CYS3 Cystathionine gamma-lyase in Saccharomyces cerevisiae [P31373]

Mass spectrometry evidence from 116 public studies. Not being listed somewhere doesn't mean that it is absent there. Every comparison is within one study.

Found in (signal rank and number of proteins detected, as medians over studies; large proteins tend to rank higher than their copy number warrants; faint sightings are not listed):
  cultured cells — #150 of 2800 (97 studies, middle half 120 to 220)
  meiotic cells — #390 of 2600 (1 study)
  colonies — #410 of 2500 (1 study)
  yeast bread (Triticum aestivum with Saccharomyces cerevisiae) — #770 of 1400 (1 study)

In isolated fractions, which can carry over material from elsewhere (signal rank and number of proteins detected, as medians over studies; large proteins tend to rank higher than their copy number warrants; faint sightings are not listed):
  cultured cells, soluble fraction — #130 of 2200 (4 studies, 43 to 200)
  cultured cells, cytosol — #170 of 2600 (1 study)
  cultured cells, insoluble fraction — #280 of 3000 (2 studies, 240 to 320)
  cultured cells, monosome fraction F1 — #170 of 1000 (1 study)
  cultured cells, vacuoles — #200 of 1200 (3 studies, 200 to 220)
  cultured cells, polysome fraction F2 (disomes) — #180 of 920 (1 study)
  cultured cells, polysome fraction F3 — #170 of 840 (1 study)
  cultured cells, polysome fraction F4 — #190 of 810 (1 study)
  cultured cells, heavy polysome fraction F5 — #170 of 680 (1 study)
  cultured cells, nucleus — #420 of 3300 (1 study)
  cultured cells, 12,000 g pellet — #470 of 3600 (1 study)
  cultured cells, 24,000 g pellet — #480 of 3400 (1 study)
  cultured cells, chromatin — #560 of 4300 (2 studies)
  cultured cells, 3,000 g pellet — #560 of 3900 (1 study)
  cultured cells, 1,000 g pellet — #580 of 3900 (1 study)
  cultured cells, 6,000 g pellet — #650 of 4000 (1 study)
  cultured cells, mitochondria — #900 of 3300 (2 studies, 770 to 1000)

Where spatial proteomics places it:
  cytosol — yeast cells

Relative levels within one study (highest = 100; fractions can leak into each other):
  fractions of cultured cells: whole 100, crude membranes 12, carbonate-washed membranes 10, ER membranes, Rtn1 immunoisolation 2
  fractions of cultured cells: 100 kDa filter retentate 100, 50 kDa filter retentate 29, 30 kDa filter retentate 1
  fractions of cultured cells: cytosol 100, 3,000 g pellet 26, 1,000 g pellet 22, 12,000 g pellet 20, down to 78,000 g pellet 6

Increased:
  24 h vs start of fermentation [Saccharomyces cerevisiae yeast cells in beer fermentation]: 1.6x (n=2)
  46 °C for 30 min vs 25 °C [soluble fraction of Saccharomyces cerevisiae cultures]: 1.7x (n=3)
  nitrogen limitation (C/N 50) vs carbon limitation [Saccharomyces cerevisiae chemostat cultures at dilution rate 0.2 per hour]: 1.9x (n=2)
  nitrogen limitation (C/N 115) vs carbon limitation [Saccharomyces cerevisiae chemostat cultures at dilution rate 0.2 per hour]: 2.3x (n=2)
  42 °C for 60 min vs 25 °C, Hsf1-depleted Msn2/4-deleted cells [Saccharomyces cerevisiae cells]: 1.8x (n=3)
  37 °C for 60 min vs 25 °C, Hsf1-depleted Msn2/4-deleted cells [Saccharomyces cerevisiae cells]: 1.9x (n=3)
  Hsf1 depletion with Msn2/Msn4 deletion vs wild type, at 37 °C for 60 min [Saccharomyces cerevisiae cells]: 2.2x (n=3)
  42 °C for 30 min vs 25 °C, Hsf1-depleted Msn2/4-deleted cells [Saccharomyces cerevisiae anchor-away strain cells]: 1.7x (n=3)
  desiccated and rehydrated soluble fraction vs total lysate [clarified lysate of Saccharomyces cerevisiae BY4742 cells from log-phase culture]: 1.9x (n=3)
  37 °C vs 23 °C in wild type [mitochondria isolated from Saccharomyces cerevisiae YPH499 cells]: 1.7x (n=4)

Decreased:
  NatA knockout vs wild type, both grown on glycerol [BY4741 yeast cells]: 1.7x (n=3)
  tif51A-3 eIF5A mutant vs wild-type, both at 25°C [Saccharomyces cerevisiae BY4741 cells grown in YPD]: 1.7x (n=3)
  ethanol vs glucose as carbon source, wild type [Saccharomyces cerevisiae cells]: 2x (n=4)
  oleate vs glucose as carbon source [whole cells of Saccharomyces cerevisiae strain BY4741]: 3.9x (n=4)

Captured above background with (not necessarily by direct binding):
  HA-PUB1 mutant N pull-down vs background control pull-down [anti-HA pull-downs from Saccharomyces cerevisiae cell lysates]: 2.8x (n=5)

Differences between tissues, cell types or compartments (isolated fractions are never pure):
  Elo3-isolated ER membranes vs whole cell lysate [Saccharomyces cerevisiae cells expressing Elo3 bait grown in SCD complete medium]: 9.4x lower (n=3)
  Rtn1-isolated ER membranes vs whole cell lysate [Saccharomyces cerevisiae cells expressing Rtn1 bait grown in SCD complete medium]: 7.5x lower (n=3)

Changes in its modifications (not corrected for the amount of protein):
  S40 phosphorylation (P31373): 8 days of starvation vs exponential growth, both untreated [Saccharomyces cerevisiae cells grown in SD medium]: 5.7x higher (n=3)
  S40 phosphorylation (P31373): starvation vs exponential growth [Saccharomyces cerevisiae BY4741 cells]: 3.2x higher (n=2)
  T47 phosphorylation (P31373): nitrogen starvation vs exponential growth, wild type [Saccharomyces cerevisiae wild-type cells grown in synthetic dextrose complete medium]: 1.5x higher (n=6)